**dihydrouracil dehydrogenase (NAD(+)) (pydA) in Pseudomonas putida**

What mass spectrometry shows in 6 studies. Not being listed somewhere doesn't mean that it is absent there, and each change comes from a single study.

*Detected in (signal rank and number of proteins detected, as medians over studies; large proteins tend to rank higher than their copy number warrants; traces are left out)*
* cultured cells  rank 190 of 2300 (6 studies, 24 to 980)

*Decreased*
* L-malate added to D-alanine vs D-alanine alone [engineered Pseudomonas putida KT2440 strain grown in M9 minimal medium]: 1.8× (n=3)
* p-coumarate added to D-alanine and L-malate vs D-alanine and L-malate alone [engineered Pseudomonas putida KT2440 strain grown in M9 minimal medium]: 2.3× (n=3)
* isoprenol vs no isoprenol [Pseudomonas putida KT2440 strain HGL0496 cultured in M9 glucose medium]: 30× (n=3)
* isoprenol vs no isoprenol [Pseudomonas putida KT2440 strain HGL0500 cultured in M9 glucose medium]: 45× (n=3)
* isoprenol vs no isoprenol [Pseudomonas putida KT2440 strain HGL0638 cultured in M9 glucose medium]: quantified only in 0638 no isoprenol (n=3)
* isoprenol vs no isoprenol [Pseudomonas putida KT2440 strain HGL0640 cultured in M9 glucose medium]: 5.5× (n=3)
* 30 mM NaF vs no NaF in PP_3125 deletion [Pseudomonas putida KT2440 cells in early exponential growth]: 1.9× (n=3)